Title: XP_003135349.1 (ribose-phosphate pyrophosphokinase 1), Sus scrofa

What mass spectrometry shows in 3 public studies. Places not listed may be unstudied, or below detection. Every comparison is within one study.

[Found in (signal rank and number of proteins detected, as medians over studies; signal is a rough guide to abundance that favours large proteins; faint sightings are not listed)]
- muscle satellite cells — no. 640 of 2700 (1 study)
- heart — no. 1100 of 1700 (1 study)
- skeletal muscle (upper arm) — no. 1100 of 1600 (1 study)
- skeletal muscle — no. 1200 of 1800 (2 studies, 980 to 1400)
- skeletal muscle (thigh) — no. 1200 of 1700 (1 study)